**Arabidopsis thaliana psbL, Photosystem II reaction center protein L**

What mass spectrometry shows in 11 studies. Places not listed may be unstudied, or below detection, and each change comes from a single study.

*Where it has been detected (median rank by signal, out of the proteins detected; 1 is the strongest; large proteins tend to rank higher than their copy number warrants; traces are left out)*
* rosette [no. 1300 of 4600 (2 studies, 860 to 1700)]
* leaf [no. 2000 of 3000 (4 studies, 540 to 2400)]

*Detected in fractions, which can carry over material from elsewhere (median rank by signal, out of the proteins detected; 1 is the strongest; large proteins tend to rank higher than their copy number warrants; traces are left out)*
* shoot, thylakoids [no. 52 of 2600 (1 study)]
* chloroplasts [no. 74 of 3700 (1 study)]
* leaf, endogenous peptides [no. 51 of 210 (1 study)]

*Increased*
* 8 h white light vs 0 h (etiolated) — whole seedlings of Arabidopsis thaliana Col-0 grown 3 days in the dark — 2.3x (n=3)
* 12 h white light vs 0 h (etiolated) — whole seedlings of Arabidopsis thaliana Col-0 grown 3 days in the dark — 5.3x (n=3)
* 24 h white light vs 0 h (etiolated) — whole seedlings of Arabidopsis thaliana Col-0 grown 3 days in the dark — 15x (n=3)
* 48 h white light vs 0 h (etiolated) — whole seedlings of Arabidopsis thaliana Col-0 grown 3 days in the dark — 12x (n=3); this study has 2 more such comparisons

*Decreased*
* carbon starvation vs control with carbon — Arabidopsis thaliana Col-0 plants — 2.3x (n=4)
* nitrogen starvation vs control with nitrogen — Arabidopsis thaliana Col-0 plants — 1.7x (n=4)
* carbon starvation vs control with carbon, in atg5 knockout — Arabidopsis thaliana plants — 5.1x (n=4)
* carbon starvation vs control with carbon, in atg7 knockout — Arabidopsis thaliana plants — 9.8x (n=4)
* carbon starvation vs control with carbon, in atg8 nine-gene mutant — Arabidopsis thaliana plants — 3x (n=4)